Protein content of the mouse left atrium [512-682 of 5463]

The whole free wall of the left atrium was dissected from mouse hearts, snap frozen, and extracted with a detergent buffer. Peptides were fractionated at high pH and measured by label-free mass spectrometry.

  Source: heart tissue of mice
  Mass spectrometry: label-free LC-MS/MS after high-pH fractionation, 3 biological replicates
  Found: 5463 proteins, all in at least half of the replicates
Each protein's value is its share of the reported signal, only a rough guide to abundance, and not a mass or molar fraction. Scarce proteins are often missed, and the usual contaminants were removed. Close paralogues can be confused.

gene,accession,protein name,share (ppm)
Psmd11,Q8BG32,26S proteasome non-ATPase regulatory subunit 11,300
Fhl1,ENSMUSP00000110417,four and a half LIM domains 1,300
Aldh1a1,P24549,Aldehyde dehydrogenase 1A1,300
Gm3839,ENSMUSP00000138396,predicted pseudogene 3839,300
Prdx4,O08807,Peroxiredoxin-4,300
Psmc3,O88685,26S proteasome regulatory subunit 6A,300
Tubb5,P99024,Tubulin beta-5 chain,300
Fam162a,Q9D6U8,Protein FAM162A,300
Pitrm1,Q8K411,"Presequence protease, mitochondrial",300
Ddx1,Q91VR5,ATP-dependent RNA helicase DDX1,300
Nsfl1c,Q9CZ44,NSFL1 cofactor p47,300
Ndufab1,Q9CR21,"Acyl carrier protein, mitochondrial",300
Aldh5a1,Q8BWF0,"Succinate-semialdehyde dehydrogenase, mitochondrial",300
Gart,Q64737,Trifunctional purine biosynthetic protein adenosine-3,300
Psmd1,Q3TXS7,26S proteasome non-ATPase regulatory subunit 1,290
Paics,Q9DCL9,Bifunctional phosphoribosylaminoimidazole carboxylase/phosphoribosylaminoimidazole succinocarboxamide synthetase,290
Pnp,ENSMUSP00000043926,purine-nucleoside phosphorylase,290
Cand2,Q6ZQ73,Cullin-associated NEDD8-dissociated protein 2,290
Kgd4,Q9CQX8,Alpha-ketoglutarate dehydrogenase component 4,290
Fkbp1a,P26883,Peptidyl-prolyl cis-trans isomerase FKBP1A,290
Tpm3,ENSMUSP00000113978,"tropomyosin 3, gamma",290
Ndufb5,Q9CQH3,"NADH dehydrogenase [ubiquinone] 1 beta subcomplex subunit 5, mitochondrial",290
Anxa7,ENSMUSP00000098405,annexin A7,280
Bcam,Q9R069,Basal cell adhesion molecule,280
Slmap,Q3URD3,Sarcolemmal membrane-associated protein,280
Dhrs4,Q99LB2,Dehydrogenase/reductase SDR family member 4,280
Serpina1b,P22599,Alpha-1-antitrypsin 1-2,280
Fkbp4,P30416,Peptidyl-prolyl cis-trans isomerase FKBP4,280
Ppif,Q99KR7,"Peptidyl-prolyl cis-trans isomerase F, mitochondrial",280
Ctnna1,P26231,Catenin alpha-1,280
Kif5b,Q61768,Kinesin-1 heavy chain,280
Cmya5,ENSMUSP00000050408,cardiomyopathy associated 5,280
Myl2,P51667,"Myosin regulatory light chain 2, ventricular/cardiac muscle isoform",280
Dnpep,Q9Z2W0,Aspartyl aminopeptidase,280
Ak3,Q9WTP7,"GTP:AMP phosphotransferase AK3, mitochondrial",280
Idh1,O88844,Isocitrate dehydrogenase [NADP] cytoplasmic,280
Cyb5r3,Q9DCN2,NADH-cytochrome b5 reductase 3,280
Rpl10/Rpl10l,Q6ZWV3,Large ribosomal subunit protein uL16,280
Ppa2,Q91VM9,"Inorganic pyrophosphatase 2, mitochondrial",280
St13,Q99L47,Hsc70-interacting protein,280
Aldh1l2,Q8K009,Mitochondrial 10-formyltetrahydrofolate dehydrogenase,280
Lap3,Q9CPY7,Cytosol aminopeptidase,280
Ilk,O55222,Scaffold protein ILK,280
Rps12-ps3,ENSMUSP00000083973,"ribosomal protein S12, pseudogene 3",280
Nucb1,ENSMUSP00000033096,nucleobindin 1,270
Cast,ENSMUSP00000065275,calpastatin,270
Rab7a,P51150,Ras-related protein Rab-7a,270
Ptma,P26350,Prothymosin alpha,270
Hdlbp,Q8VDJ3,Vigilin,270
Rpl23a,P62751,Large ribosomal subunit protein uL23,270
Bsg,P18572,Basigin,270
Psmc5,P62196,26S proteasome regulatory subunit 8,270
Eif4g1,Q6NZJ6,Eukaryotic translation initiation factor 4 gamma 1,270
Rpl13,P47963,Large ribosomal subunit protein eL13,270
Rps7,P62082,Small ribosomal subunit protein eS7,270
Psmc2,P46471,26S proteasome regulatory subunit 7,270
Dbt,P53395,"Lipoamide acyltransferase component of branched-chain alpha-keto acid dehydrogenase complex, mitochondrial",270
F13a1,Q8BH61,Coagulation factor XIII A chain,270
S100a6,P14069,Protein S100-A6,270
Myoz2,Q9JJW5,Myozenin-2,270
Ndufb6,Q3UIU2,NADH dehydrogenase [ubiquinone] 1 beta subcomplex subunit 6,270
Lamb2,Q61292,Laminin subunit beta-2,270
Lpl,P11152,Lipoprotein lipase,270
Acad8,ENSMUSP00000112908,"acyl-Coenzyme A dehydrogenase family, member 8",270
Col6a2,Q02788,Collagen alpha-2(VI) chain,260
Pcmt1,P23506,Protein-L-isoaspartate(D-aspartate) O-methyltransferase,260
Psmc6,P62334,26S proteasome regulatory subunit 10B,260
F2,P19221,Prothrombin,260
Rpl14,Q9CR57,Large ribosomal subunit protein eL14,260
Itih2,Q61703,Inter-alpha-trypsin inhibitor heavy chain H2,260
Cand1,Q6ZQ38,Cullin-associated NEDD8-dissociated protein 1,260
Itga7,ENSMUSP00000096712,integrin alpha 7,260
Rpl13a,P19253,Large ribosomal subunit protein uL13,260
Efhd2,ENSMUSP00000044502,EF hand domain containing 2,260
Serbp1,Q9CY58,SERPINE1 mRNA-binding protein 1,260
Ube2n,P61089,Ubiquitin-conjugating enzyme E2 N,260
Dst,Q91ZU6,Dystonin,260
Pgls,Q9CQ60,6-phosphogluconolactonase,260
Rps18,P62270,Small ribosomal subunit protein uS13,260
Slc8a1,ENSMUSP00000083725,"solute carrier family 8 (sodium/calcium exchanger), member 1",260
Macrod1,Q922B1,ADP-ribose glycohydrolase MACROD1,260
Nt5c3a,Q9D020,Cytosolic 5'-nucleotidase 3A,260
Fbn1,Q61554,Fibrillin-1,260
Vapa,Q9WV55,Vesicle-associated membrane protein-associated protein A,260
Rab14,Q91V41,Ras-related protein Rab-14,250
Pa2g4,P50580,Proliferation-associated protein 2G4,250
Inhca,Q9DBD0,Inhibitor of carbonic anhydrase,250
Gpx1,P11352,Glutathione peroxidase 1,250
Hspa4l,ENSMUSP00000076336,heat shock protein 4 like,250
Apoh,Q01339,Beta-2-glycoprotein 1,250
Dnaja2,Q9QYJ0,DnaJ homolog subfamily A member 2,250
Rdx,P26043,Radixin,250
Sec31b,Q3TZ89,Protein transport protein Sec31B,250
Psme1,P97371,Proteasome activator complex subunit 1,250
Psmc1,P62192,26S proteasome regulatory subunit 4,250
Grpel1,Q99LP6,"GrpE protein homolog 1, mitochondrial",250
Sfpq,Q8VIJ6,"Splicing factor, proline- and glutamine-rich",250
Timm44,O35857,Mitochondrial import inner membrane translocase subunit TIM44,250
Ndufb3,Q9CQZ6,NADH dehydrogenase [ubiquinone] 1 beta subcomplex subunit 3,250
Rps13,P62301,Small ribosomal subunit protein uS15,250
Ube2v1,Q9CZY3,Ubiquitin-conjugating enzyme E2 variant 1,250
Adk,P55264,Adenosine kinase,250
Ndufb8,Q9D6J5,"NADH dehydrogenase [ubiquinone] 1 beta subcomplex subunit 8, mitochondrial",240
Atic,Q9CWJ9,Bifunctional purine biosynthesis protein ATIC,240
Hnrnpa1,ENSMUSP00000042658,heterogeneous nuclear ribonucleoprotein A1,240
Vwa5a,Q99KC8,von Willebrand factor A domain-containing protein 5A,240
Rhoa,Q9QUI0,Transforming protein RhoA,240
Thbs1,ENSMUSP00000044903,thrombospondin 1,240
C4b,P01029,Complement C4-B,240
Dctn2,Q99KJ8,Dynactin subunit 2,240
Pmpca,Q9DC61,Mitochondrial-processing peptidase subunit alpha,240
Capn2,O08529,Calpain-2 catalytic subunit,240
Pcx,ENSMUSP00000063825,pyruvate carboxylase,240
Capza2,P47754,F-actin-capping protein subunit alpha-2,240
Actr3,Q99JY9,Actin-related protein 3,240
Ddb1,Q3U1J4,DNA damage-binding protein 1,240
Ap1b1,O35643,AP-1 complex subunit beta-1,240
S100a11,P50543,Protein S100-A11,240
Pdia4,ENSMUSP00000076521,protein disulfide isomerase associated 4,240
Ywhaq,P68254,14-3-3 protein theta,230
Psmd3,P14685,26S proteasome non-ATPase regulatory subunit 3,230
Rps6,P62754,Small ribosomal subunit protein eS6,230
Rtcb,Q99LF4,RNA-splicing ligase RtcB homolog,230
Mpi,Q924M7,Mannose-6-phosphate isomerase,230
Ndufb11,O09111,"NADH dehydrogenase [ubiquinone] 1 beta subcomplex subunit 11, mitochondrial",230
Fis1,Q9CQ92,Mitochondrial fission 1 protein,230
Apeh,ENSMUSP00000080058,acylpeptide hydrolase,230
Apoo,Q9DCZ4,MICOS complex subunit Mic26,230
Epb41,ENSMUSP00000101595,erythrocyte protein band 4.1,230
Aars1,Q8BGQ7,"Alanine--tRNA ligase, cytoplasmic",230
Rps10,P63325,Small ribosomal subunit protein eS10,230
Bcat2,O35855,"Branched-chain-amino-acid aminotransferase, mitochondrial",230
Orm1,Q60590,Alpha-1-acid glycoprotein 1,230
Rps15a,P62245,Small ribosomal subunit protein uS8,230
Ptpn11,P35235,Tyrosine-protein phosphatase non-receptor type 11,230
Atad1,Q9D5T0,Outer mitochondrial transmembrane helix translocase,230
Adsl,P54822,Adenylosuccinate lyase,230
Kars,ENSMUSP00000126268,lysyl-tRNA synthetase,230
Gyg,ENSMUSP00000114019,glycogenin,230
Hsph1,Q61699,Heat shock protein 105 kDa,230
Crip1,P63254,Cysteine-rich protein 1,230
Cap2,Q9CYT6,Adenylyl cyclase-associated protein 2,220
Cops4,O88544,COP9 signalosome complex subunit 4,220
Ptges3,Q9R0Q7,Prostaglandin E synthase 3,220
Cdc42,P60766,Cell division control protein 42 homolog,220
Elob,P62869,Elongin-B,220
Mpc2,Q9D023,Mitochondrial pyruvate carrier 2,220
Ppib,P24369,Peptidyl-prolyl cis-trans isomerase B,220
Stat5b,P42232,Signal transducer and activator of transcription 5B,220
Ddx3y,Q62095,ATP-dependent RNA helicase DDX3Y,220
Rap1b,Q99JI6,Ras-related protein Rap-1b,220
Mfn1,Q811U4,Mitofusin-1,220
Prkar1a,Q9DBC7,cAMP-dependent protein kinase type I-alpha regulatory subunit,220
Rplp1,P47955,Large ribosomal subunit protein P1,220
Acaa1a/Acaa1b,Q921H8,"3-ketoacyl-CoA thiolase A, peroxisomal",220
Syncrip,Q7TMK9,Heterogeneous nuclear ribonucleoprotein Q,220
Pgd,Q9DCD0,"6-phosphogluconate dehydrogenase, decarboxylating",220
Stard10,Q9JMD3,START domain-containing protein 10,220
Itih4,ENSMUSP00000006703,"inter alpha-trypsin inhibitor, heavy chain 4",220
Akr1a1,Q9JII6,Aldo-keto reductase family 1 member A1,220
Psma2,P49722,Proteasome subunit alpha type-2,220
Psmd12,Q9D8W5,26S proteasome non-ATPase regulatory subunit 12,210
Psma5,Q9Z2U1,Proteasome subunit alpha type-5,210
Rac1/Rac3,P63001,Ras-related C3 botulinum toxin substrate 1,210
Psma6,Q9QUM9,Proteasome subunit alpha type-6,210
Rps28,P62858,Small ribosomal subunit protein eS28,210
H3c1,P68433,Histone H3.1,210
Clip1,Q922J3,CAP-Gly domain-containing linker protein 1,210
Slc25a20,Q9Z2Z6,Mitochondrial carnitine/acylcarnitine carrier protein,210
Ppp1r3a,Q99MR9,Protein phosphatase 1 regulatory subunit 3A,210
Art3,ENSMUSP00000113493,ADP-ribosyltransferase 3,210